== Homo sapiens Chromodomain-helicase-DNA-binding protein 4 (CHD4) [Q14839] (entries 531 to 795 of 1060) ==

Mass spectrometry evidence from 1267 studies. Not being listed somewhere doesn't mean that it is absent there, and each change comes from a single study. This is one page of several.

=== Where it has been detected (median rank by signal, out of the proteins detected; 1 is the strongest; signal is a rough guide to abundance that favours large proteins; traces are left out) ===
- NCI-H2030 cells: rank 1500 of 5600 (2 studies)
- RCC4 cells: rank 1600 of 6300 (1 study)
- induced hepatocytes: rank 1500 of 5900 (1 study)
- intestinal organoid monolayers (Homo sapiens with microbial community): rank 1600 of 6300 (1 study)
- pancreas: rank 1400 of 4500 (5 studies, 1200 to 1800)
- BT40 cells: rank 1400 of 4600 (1 study)
- neuroepithelial stem cells: rank 1200 of 3200 (1 study)
- PL45 cells: rank 1000 of 2500 (1 study)
- aortic endothelial cells: rank 1600 of 6100 (2 studies, 1600 to 1700)
- craniopharyngioma: rank 1200 of 3600 (1 study)
- brain: rank 1600 of 5700 (2 studies, 1500 to 1600)
- H226 cells: rank 1200 of 3100 (1 study)
- leukemic stem/progenitor cells: rank 1800 of 7800 (1 study)
- HFF-1 cells: rank 1500 of 5400 (3 studies, 590 to 1700)
- adipose tissue mast cells: rank 1100 of 3000 (1 study)
- KGN cells: rank 1300 of 4100 (3 studies, 840 to 2700)
- THP-1 cells (Homo sapiens with Mycobacterium marinum): rank 1200 of 3100 (1 study)
- kidney: rank 1400 of 4200 (4 studies, 660 to 2100)
- SUIT-2 cells: rank 1100 of 2500 (1 study)
- Panc-1 cells: rank 1700 of 6200 (6 studies, 770 to 1900)
- Huh-7 Lunet cells: rank 1100 of 2700 (1 study)
- exocrine pancreas parenchyma: rank 1600 of 5900 (1 study)
- umbilical vein endothelial cells: rank 1600 of 5600 (4 studies, 610 to 1900)
- HFF cells infected with parasites (Toxoplasma gondii with Homo sapiens): rank 1400 of 4000 (1 study)
- colorectal tumor: rank 1400 of 4000 (5 studies, 1200 to 1900)
- JHOC-5 cells: rank 1800 of 6900 (2 studies, 1500 to 2100)
- hepatocyte-like cells: rank 1200 of 3300 (1 study)
- pancreatic stroma: rank 1600 of 5300 (1 study)
- esophagus: rank 1700 of 5800 (3 studies, 1200 to 2000)
- hepatocytes: rank 1600 of 5100 (3 studies, 1400 to 2600)
- EGI-1 cells: rank 1700 of 5800 (1 study)
- ileum: rank 1300 of 3500 (1 study)
- tonsil: rank 1500 of 5000 (1 study)
- liver endothelial cells: rank 2000 of 8400 (1 study)
- SUIT-2.028 cells: rank 920 of 1700 (1 study)
- pancreatic tumor: rank 2000 of 8200 (2 studies, 990 to 3000)
- QH cells: rank 1300 of 3500 (1 study)
- brain microvascular endothelial cells: rank 1500 of 4900 (5 studies, 1400 to 1900)
- epithelium overlying fibroblastic foci: rank 1100 of 2500 (1 study)
- KURAMOCHI cells: rank 1600 of 5100 (1 study)
- iPSC-derived astrocytes: rank 1800 of 6800 (4 studies, 720 to 2000)
- cholangiocytes: rank 1900 of 7500 (1 study)
- glioblastoma tumor: rank 1300 of 3100 (1 study)
- HFF-1 cells (Homo sapiens with Monkeypox virus): rank 1200 of 3000 (1 study)
- synovial fibroblasts: rank 1700 of 6000 (1 study)
- DKFZ-BT40 cells: rank 1700 of 5600 (1 study)
- blood outgrowth endothelial cells: rank 2100 of 8300 (1 study)
- LX-2 cells: rank 1900 of 7300 (2 studies, 1300 to 2600)
- astrocytes: rank 1500 of 4000 (3 studies, 830 to 2300)
- podocytes: rank 1200 of 2700 (2 studies)
- intestine: rank 1200 of 2600 (1 study)
- teratoma: rank 1400 of 3400 (1 study)
- colorectal adenoma: rank 1700 of 5200 (2 studies, 1400 to 1900)
- colon mucosa: rank 1400 of 3700 (4 studies, 1200 to 1600)
- cardiac endothelial cells: rank 2100 of 8400 (1 study)
- differentiated neurons: rank 1300 of 3200 (1 study)
- pancreatic islets: rank 1600 of 4700 (3 studies, 1200 to 1900)
- CaOV3 cells: rank 1700 of 5000 (1 study)
- transplanted colon organoids: rank 1600 of 4700 (1 study)
- RPTEC/TERT1 cells: rank 1200 of 2700 (1 study)
- placental villi: rank 1400 of 3200 (1 study)
- neutrophils: rank 1300 of 2900 (5 studies, 960 to 2400)
- breast: rank 1900 of 6600 (2 studies, 540 to 3400)
- glioblastoma primary cells: rank 1400 of 3200 (1 study)
- monocyte-derived macrophages: rank 1600 of 4300 (9 studies, middle half 1400 to 2000)
- white matter: rank 2000 of 6900 (1 study)
- cortical neurons: rank 1100 of 2200 (1 study)
- adrenal gland: rank 2000 of 6900 (2 studies, 1500 to 2600)
- HGEK-16 gingival keratinocytes (Homo sapiens with Aggregatibacter aphrophilus with Aggregatibacter actinomycetemcomitans): rank 1400 of 3300 (1 study)
- skin fibroblasts: rank 1600 of 4300 (8 studies, middle half 1300 to 2000)
- blood neutrophils: rank 1500 of 4000 (7 studies, 810 to 2200)
- HGEK-16 gingival keratinocytes: rank 1300 of 3100 (1 study)
- pelvis: rank 1800 of 5400 (1 study)
- EBC-1 cells: rank 2100 of 7100 (1 study)
- endometrium: rank 1500 of 4000 (1 study)
- internal thoracic artery endothelial cells: rank 1300 of 3000 (1 study)
- bronchial epithelial cells: rank 1500 of 3700 (3 studies, 1200 to 1900)
- intracellular in epithelial cells (Pseudomonas aeruginosa with Homo sapiens): rank 1600 of 4200 (1 study)
- placental villi (Homo sapiens with Zika virus): rank 1400 of 3200 (1 study)
- ascending colon: rank 1200 of 2300 (1 study)
- keratinocytes: rank 1600 of 4100 (6 studies, 660 to 2000)
- H1975 cells: rank 1400 of 3000 (1 study)
- H1944 cells: rank 1300 of 2700 (1 study)
- epithelial cells: rank 1400 of 2900 (1 study)
- prefrontal cortex: rank 2400 of 8500 (1 study)
- bronchial epithelial cells (Homo sapiens with Severe acute respiratory syndrome coronavirus 2): rank 1900 of 5400 (1 study)
- lung microvascular endothelial cells: rank 1800 of 4600 (1 study)
- adipose-derived stem cells: rank 1400 of 3100 (1 study)
- limbal epithelial stem cells: rank 1700 of 4100 (1 study)
- colon: rank 1700 of 4400 (6 studies, 1200 to 2600)
- HCT-15 cells: rank 2000 of 5900 (2 studies, 1200 to 2800)
- H1299 cells: rank 2200 of 7300 (3 studies, 1400 to 3500)
- NCI-H292 cells: rank 1200 of 2000 (1 study)
- Tig120 fibroblasts: rank 1500 of 3500 (1 study)
- dermal fibroblasts: rank 1900 of 5300 (10 studies, middle half 1700 to 2800)
- 3D bone model: rank 1500 of 3300 (1 study)
- bone marrow plasma cells: rank 1700 of 3900 (1 study)
- bronchial epithelial cells (Homo sapiens with Severe acute respiratory syndrome-related coronavirus): rank 2000 of 5400 (1 study)
- HGEK-16 gingival keratinocytes (Homo sapiens with Aggregatibacter aphrophilus): rank 1600 of 3300 (1 study)
- LGG275 astrocytoma cells: rank 2000 of 5300 (1 study)
- kidney cortex: rank 1600 of 3600 (2 studies, 340 to 2900)
- granulosa cells: rank 1700 of 4000 (4 studies, 1100 to 2200)
- HGEK-16 gingival keratinocytes (Homo sapiens with Aggregatibacter actinomycetemcomitans): rank 1600 of 3300 (1 study)
- jejunal enteroids: rank 2300 of 6700 (1 study)
- nasal epithelium ALI culture: rank 1800 of 4300 (1 study)
- dental pulp stem cells: rank 1800 of 4400 (1 study)
- exocrine pancreas: rank 2100 of 5800 (2 studies, 2100 to 2200)
- JSQ-3 cells: rank 1600 of 3300 (1 study)
- heart: rank 1500 of 2800 (1 study)
- skin: rank 1700 of 3600 (8 studies, middle half 1300 to 2000)
- imBMEP-A cells: rank 1700 of 3500 (1 study)
- esophageal epithelium: rank 1400 of 2500 (1 study)
- skeletal muscle: rank 2000 of 4900 (2 studies, 1000 to 2900)
- CD8+ T cell clones: rank 1500 of 2800 (1 study)
- liver spheroids: rank 2200 of 5900 (1 study)
- nasal epithelium ALI culture (Homo sapiens with Severe acute respiratory syndrome coronavirus 2): rank 1900 of 4300 (1 study)
- Hs 766T cells: rank 1500 of 2700 (1 study)
- ReN-derived astrocytes: rank 1400 of 2300 (1 study)
- skeletal muscle fibers: rank 1400 of 2400 (1 study)
- MDA-MB-415 cells: rank 1900 of 4000 (1 study)
- MUTZ-3 cells: rank 1900 of 4200 (1 study)
- high-grade glioma: rank 1800 of 3500 (2 studies, 1000 to 2500)
- sonicate fluid: rank 1600 of 2700 (1 study)
- brown adipocytes: rank 1700 of 3100 (1 study)
- vertebra: rank 2300 of 5700 (1 study)
- blastocyst: rank 2300 of 5800 (1 study)
- skeletal muscle myotubes: rank 1800 of 3300 (1 study)
- SNU-387 cells: rank 2400 of 6300 (2 studies, 2300 to 2600)
- iris: rank 1600 of 2800 (1 study)
- skin organoid epidermis: rank 2600 of 7100 (1 study)
- mature monocyte-derived dendritic cells (Homo sapiens with human herpesvirus 1): rank 1900 of 3800 (1 study)
- bone marrow mesenchymal stromal cells: rank 2200 of 4800 (2 studies, 1800 to 2500)
- heart left ventricle: rank 2300 of 5500 (3 studies, 1300 to 2800)
- aortic smooth muscle cells: rank 2300 of 5300 (1 study)
- bile duct: rank 2100 of 4600 (1 study)
- cardiac fibroblasts: rank 1600 of 2400 (1 study)
- myoblasts: rank 1700 of 2700 (2 studies, 1300 to 2100)
- pelvis bone marrow: rank 2400 of 5500 (1 study)
- coronary artery endothelial cells: rank 2000 of 3900 (4 studies, 1400 to 2300)
- Purkinje cells: rank 1900 of 3400 (1 study)
- intrahepatic cholangiocarcinoma cell lines: rank 1700 of 2700 (1 study)
- OMM2.3 cells: rank 1900 of 3300 (1 study)
- prostate tumor orthograft (Homo sapiens with Mus musculus): rank 1800 of 3100 (1 study)
- macrophages: rank 2000 of 3600 (2 studies, 1600 to 2300)
- pheochromocytoma cells: rank 2000 of 3600 (1 study)
- anterior lens capsule: rank 2400 of 5500 (1 study)
- circulating osteoprogenitor cells: rank 1800 of 2900 (1 study)
- vertebra bone marrow: rank 2400 of 5400 (1 study)
- HepaRG cells: rank 1600 of 2400 (1 study)
- thoracic aorta: rank 2800 of 6800 (1 study)
- microglia: rank 2900 of 7200 (1 study)
- urinary bladder: rank 2300 of 4600 (1 study)
- mature monocyte-derived dendritic cells (Homo sapiens with human herpesvirus 2): rank 2100 of 3800 (1 study)
- HCC1937 cells: rank 2200 of 4100 (1 study)
- SQ20B cells: rank 1900 of 3200 (1 study)
- gingival fibroblasts (Homo sapiens with Human alphaherpesvirus 1): rank 2500 of 5200 (1 study)
- monocyte-derived mature dendritic cells (Homo sapiens with Human alphaherpesvirus 2): rank 2100 of 3900 (1 study)
- hippocampal graft (Homo sapiens with Mus musculus): rank 3000 of 7600 (1 study)
- myoblasts (Homo sapiens with Zika virus): rank 2000 of 3300 (1 study)
- bone marrow mesenchymal progenitor cells: rank 2000 of 3500 (1 study)
- liver: rank 2500 of 4900 (13 studies, middle half 1700 to 2700)
- fibroblastic foci: rank 1800 of 2700 (1 study)
- dentate gyrus: rank 2500 of 4900 (1 study)
- cerebellum: rank 2200 of 3700 (4 studies, 1100 to 2600)
- myotubes: rank 2100 of 3500 (2 studies, 1500 to 2700)
- coronary artery smooth muscle cells: rank 2200 of 3800 (1 study)
- monocyte-derived mature dendritic cells (Homo sapiens with Human alphaherpesvirus 1): rank 2200 of 3900 (1 study)
- monocytes: rank 1900 of 3000 (3 studies, 810 to 2000)
- mesangial cells: rank 3000 of 6800 (1 study)
- skull bone marrow: rank 2400 of 4300 (1 study)
- monocytes (Homo sapiens with Zika virus): rank 1900 of 2800 (1 study)
- olfactory neuroepithelial cells: rank 2000 of 2900 (1 study)
- right atrium: rank 2600 of 5200 (2 studies, 2400 to 2900)
- skull: rank 2400 of 4200 (2 studies, 2200 to 2600)
- IMR-90 cells: rank 3200 of 7500 (1 study)
- head and neck squamous cell carcinoma tumor: rank 3500 of 9200 (1 study)
- colon goblet cells: rank 3000 of 6800 (1 study)
- colon submucosa/wall: rank 2000 of 3000 (1 study)
- olfactory mucosa: rank 2200 of 3300 (1 study)
- cerebral cortex: rank 3000 of 6200 (2 studies, 2500 to 3500)
- hepatocyte spheroids: rank 2300 of 3700 (1 study)
- left ventricle: rank 3000 of 6200 (3 studies, 2500 to 4000)
- pancreatic cancer cell lines: rank 2300 of 3500 (1 study)
- meninges: rank 2200 of 3100 (1 study)
- jejunal mucosa: rank 3200 of 6400 (1 study)
- stratum corneum: rank 2300 of 3500 (1 study)
- monocyte-derived mature dendritic cells: rank 2500 of 3900 (1 study)
- jejunal enterocytes: rank 3100 of 6200 (1 study)
- primary hepatocytes: rank 2900 of 5400 (2 studies, 2700 to 3200)
- epidermis of skin equivalent: rank 2400 of 3700 (1 study)
- choroid plexus organoids: rank 3200 of 6300 (1 study)
- soleus muscle: rank 3100 of 5800 (1 study)
- left atrium: rank 3000 of 5300 (1 study)
- bronchoalveolar lavage fluid: rank 3000 of 4600 (1 study)
- entorhinal cortex: rank 3100 of 4800 (1 study)
- myocardium: rank 3700 of 6000 (1 study)
- 2-cell embryo: rank 3800 of 6100 (1 study)
- germinal vesicle oocytes: rank 4000 of 6000 (1 study)

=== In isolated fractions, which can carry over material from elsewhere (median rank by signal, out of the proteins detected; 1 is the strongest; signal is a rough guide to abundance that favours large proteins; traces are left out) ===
- Huh7 cells, nucleus: rank 31 of 4200 (1 study)
- KBM-7 cells, chromatin: rank 48 of 3200 (1 study)
- fibroblasts, nucleus: rank 120 of 6600 (1 study)
- fibroblasts, nucleus (Homo sapiens with Murine respirovirus): rank 120 of 6600 (1 study)
- HEK293 cells, chromatin: rank 100 of 4500 (1 study)
- SK-BR-3 cells, membranes: rank 100 of 2500 (1 study)
- iPSC-derived cortical neurons, insoluble fraction: rank 130 of 3200 (1 study)
- tumoroids, culture medium: rank 70 of 760 (1 study)
- RPE1 cells, chromatin: rank 180 of 4600 (1 study)
- HCT116 cells, nucleus: rank 150 of 3100 (4 studies, 88 to 250)
- HEK293T cells, FUS droplets: rank 130 of 2400 (1 study)
- kidney organoids, cellular fraction: rank 180 of 4100 (1 study)
- U2OS cells, microtubule-enriched residue: rank 150 of 2800 (1 study)
- REH cells, nucleus: rank 120 of 1400 (1 study)
- HEK293F cells, nucleus: rank 230 of 5100 (1 study)
- kidney organoids, extracellular matrix: rank 200 of 3500 (1 study)
- KOPN-8 cells, cell surface: rank 160 of 2100 (1 study)
- BV-173 cells, cell surface: rank 180 of 2500 (1 study)
- ARH-77 cells, cell surface: rank 190 of 2500 (1 study)
- RS4;11 cells, cell surface: rank 200 of 2600 (1 study)
- naive pluripotent stem cells, chromatin: rank 300 of 5600 (1 study)
- K562 cells, NP-40-soluble fraction: rank 300 of 5400 (1 study)
- HL-60 cells, nucleus: rank 170 of 1600 (2 studies, 84 to 260)
- BEL-1 cells, cell surface: rank 220 of 2300 (1 study)
- SEM cells, cell surface: rank 220 of 2400 (1 study)
- PNT2 cells, membranes: rank 250 of 3000 (1 study)
- HEK293T cells, microsomes: rank 380 of 6400 (1 study)
- BEAS-2B cells, nucleus: rank 280 of 3600 (1 study)
- U2OS cells, chromatin: rank 290 of 3600 (2 studies, 160 to 410)
- HEK293 cells, Sarkosyl-soluble fraction: rank 280 of 3300 (1 study)
- Jurkat cells, nucleus: rank 220 of 1900 (1 study)
- EBV B lymphoblastoid cells, cell surface: rank 280 of 2700 (1 study)
- MDS-L cells, nucleus: rank 260 of 2400 (1 study)
- SUP-B15 cells, cell surface: rank 260 of 2300 (1 study)
- fetal cortex cerebroids, soluble ECM fraction: rank 290 of 2800 (1 study)
- SU-DHL-5 cells, chromatin: rank 330 of 3400 (1 study)
- TOM-1 cells, cell surface: rank 270 of 2300 (1 study)
- HEK293 cells, nucleoplasm: rank 350 of 3700 (2 studies, 290 to 410)
- HEK293T cells, polyG inclusions: rank 130 of 520 (1 study)
- fetal cortex cerebroids, insoluble extracellular matrix fraction: rank 290 of 2500 (1 study)
- U2OS cells, nucleus: rank 300 of 2300 (2 studies, 240 to 350)
- REH cells, cell surface: rank 300 of 2300 (1 study)
- AMO-1 cells, cell surface: rank 330 of 2600 (3 studies, 280 to 600)
- RPE1 cells, DNA-protein cross-links: rank 310 of 2200 (1 study)
- HBEC34-KT cells, culture medium: rank 490 of 5000 (1 study)
- keratinocytes, integrin adhesion complexes: rank 260 of 1500 (1 study)
- HEK293 cells, exported nanoparticle-condensate complexes: rank 350 of 2500 (1 study)
- RPMI 8226 cells, cell surface: rank 380 of 2900 (2 studies, 340 to 430)
- HAP1 cells, nucleus: rank 360 of 2400 (1 study)
- pancreatic cancer cell lines, nucleus: rank 400 of 2800 (1 study)
- foreskin fibroblasts, nucleus: rank 530 of 4500 (1 study)
- L363 cells, cell surface: rank 450 of 3000 (1 study)
- BLaER1 cells, chromatin: rank 570 of 4800 (1 study)
- glioblastoma cells, mitochondria-associated membranes: rank 720 of 7500 (1 study)
- HEK293 cells, nucleus: rank 300 of 1200 (1 study)
- engineered vascular tissue, ECM-enriched extract (guanidine): rank 780 of 7800 (1 study)
- H1299 cells, nuclear inclusions: rank 510 of 3300 (1 study)
- HCT116 cells, cytoplasm: rank 510 of 3200 (1 study)
- HEK293 cells, polysome fractions 11-20: rank 430 of 2300 (1 study)
- HCT116 cells, membranes: rank 470 of 2400 (1 study)
- coronary artery endothelial cells, nucleus: rank 340 of 1200 (1 study)
- HEK293T cells, lysosomes: rank 520 of 2700 (1 study)
- MDA-MB-231 cells, nucleus: rank 680 of 4600 (1 study)
- HEK293 cells, polysome fractions 9-10: rank 550 of 2900 (1 study)
- HIPEC cells, extracellular vesicles (Homo sapiens with Human betaherpesvirus 5): rank 540 of 2300 (1 study)
- cerebral cortex, microvessels: rank 910 of 6100 (1 study)
- HIPEC cells, extracellular vesicles: rank 560 of 2200 (1 study)